# Sus scrofa XP_013852265.1, microsomal glutathione S-transferase 3 isoform X1

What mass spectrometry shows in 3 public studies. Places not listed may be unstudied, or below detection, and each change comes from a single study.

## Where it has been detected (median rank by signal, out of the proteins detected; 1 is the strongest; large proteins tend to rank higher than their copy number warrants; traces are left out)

  heart	#820 of 1300 (2 studies, 630 to 1000)
  muscle satellite cells	#1200 of 2700 (1 study)
  skeletal muscle (upper arm)	#990 of 1600 (1 study)
  skeletal muscle (thigh)	#1000 of 1700 (1 study)
  skeletal muscle	#1200 of 2100 (1 study)